## Free amino acids in skeletal muscle of CT26 tumor-bearing mice given BST204 (100 mg/kg) with 5-fluorouracil

All mice in this comparison carried CT26 colon tumours and received 5-fluorouracil; one group was also given oral BST204, a ginseng-derived preparation studied for alleviating chemotherapy-induced cachexia, at 100 mg/kg. Free amino acids in skeletal muscle were measured by targeted LC-MS after phenylisothiocyanate derivatization.

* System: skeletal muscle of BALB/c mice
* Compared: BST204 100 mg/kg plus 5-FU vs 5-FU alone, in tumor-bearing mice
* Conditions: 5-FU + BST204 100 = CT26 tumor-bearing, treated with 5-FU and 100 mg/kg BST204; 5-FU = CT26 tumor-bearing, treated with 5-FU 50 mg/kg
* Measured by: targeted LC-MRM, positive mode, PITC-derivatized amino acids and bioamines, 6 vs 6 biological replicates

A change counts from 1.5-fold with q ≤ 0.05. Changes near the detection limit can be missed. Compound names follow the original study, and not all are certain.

Of 20 compounds tested, 1 was higher and 7 lower in “5-FU + BST204 100” than in “5-FU”.

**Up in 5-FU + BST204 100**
* 4-Hydroxyproline; 3.1×, 6/6 agree, q=0.009

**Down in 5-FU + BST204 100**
* Methionine sulfoxide; 2.5×, 6/6 agree, q=0.0008
* Isoleucine; 2×, 6/6 agree, q=0.001
* Valine; 2×, 6/6 agree, q=0.001
* Phenylalanine; 2×, 6/6 agree, q=0.0002
* Leucine; 1.8×, 6/6 agree, q=0.001
* Proline; 1.8×, 5/6 agree, q=0.02
* Methionine; 1.5×, 6/6 agree, q=0.009

Branched-chain amino acids, phenylalanine, methionine and methionine sulfoxide are lower with BST204 co-treatment, while 4-hydroxyproline is higher, moving muscle back toward the composition of mice not given 5-fluorouracil.